Torsin a (5564767) in Aedes aegypti

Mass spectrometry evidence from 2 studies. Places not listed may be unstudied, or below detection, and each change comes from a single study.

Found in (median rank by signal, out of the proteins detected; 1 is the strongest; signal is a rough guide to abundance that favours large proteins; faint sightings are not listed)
- Aag-2 cells (Aedes aegypti with Chikungunya virus): rank 790 of 1300 (1 study)
- Aag-2 cells: rank 920 of 1400 (1 study)
- midgut: rank 1500 of 2900 (1 study)